## ER membrane protein complex subunit 1 (VIT_04s0008g03620) in Vitis vinifera

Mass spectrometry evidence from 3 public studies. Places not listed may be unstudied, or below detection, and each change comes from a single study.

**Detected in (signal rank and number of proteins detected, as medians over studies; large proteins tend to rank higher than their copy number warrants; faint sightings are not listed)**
  leaf petiole (Vitis vinifera with Grapevine red blotch virus) | no. 1100 of 4000 (1 study)
  leaf | no. 980 of 2900 (1 study)
  leaf petiole | no. 1300 of 3900 (1 study)
  young leaf (Vitis vinifera with Grapevine red blotch virus) | no. 980 of 2400 (1 study)
  berry skin | no. 670 of 1000 (1 study)
  young leaf | no. 1100 of 2400 (1 study)
  leaf (Vitis vinifera with Grapevine red blotch virus) | no. 1300 of 3000 (1 study)
  berry mesocarp | no. 920 of 1400 (1 study)

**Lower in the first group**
  veraison vs pre-veraison — berry mesocarp of Niagara Rosada grapevine — 1.9-fold (n=3)
  post-veraison vs pre-veraison — berry mesocarp of Niagara Rosada grapevine — 2.4-fold (n=3)